5569141 – UDP-glucose 4-epimerase in Aedes aegypti [Q172F3]

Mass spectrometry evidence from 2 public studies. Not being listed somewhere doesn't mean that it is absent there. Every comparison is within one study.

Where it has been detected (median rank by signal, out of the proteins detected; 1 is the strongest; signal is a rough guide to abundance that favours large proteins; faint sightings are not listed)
- midgut	rank 520 of 2900 (1 study)
- testis (Aedes aegypti with Wolbachia pipientis)	rank 720 of 2400 (1 study)

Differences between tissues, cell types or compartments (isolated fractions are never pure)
- early embryo vs testis — Aedes aegypti — quantified only in testis (n=3)